**Bos taurus CCN1 – Cellular communication network factor 1**

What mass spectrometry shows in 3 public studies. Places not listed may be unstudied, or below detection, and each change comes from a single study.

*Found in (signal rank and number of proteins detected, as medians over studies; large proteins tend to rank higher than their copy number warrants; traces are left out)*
• milk; no. 280 of 410 (1 study)
• sperm; no. 1700 of 2500 (1 study)

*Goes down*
• conventional differentiation medium vs undifferentiated myoblasts in myoblast medium — primary bovine myoblast lines derived from skeletal muscle and expanded in culture — 2.3× (n=2)